# Rps18-ps6 Small ribosomal subunit protein uS13 in Mus musculus [F6YVP7]

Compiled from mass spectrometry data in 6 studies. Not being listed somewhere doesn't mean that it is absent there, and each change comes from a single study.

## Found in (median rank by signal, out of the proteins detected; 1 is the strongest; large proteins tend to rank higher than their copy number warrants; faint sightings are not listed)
- Th2 cells [no. 42 of 7100 (1 study)]
- anterior presomitic mesoderm [no. 86 of 7500 (1 study)]
- posterior presomitic mesoderm [no. 86 of 7400 (1 study)]
- somites [no. 94 of 7500 (1 study)]
- fibroblasts [no. 290 of 7900 (1 study)]
- blood basophils [no. 270 of 3700 (1 study)]
- skeletal muscle endothelial cells [no. 430 of 810 (1 study)]
- heart endothelial cells [no. 440 of 820 (1 study)]
- lung endothelial cells [no. 460 of 900 (1 study)]

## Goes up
- 24 h activation with anti-CD3/CD28 vs resting, young mice [naive CD4+ T cells purified from spleens of mice]: 1.9× (n=3)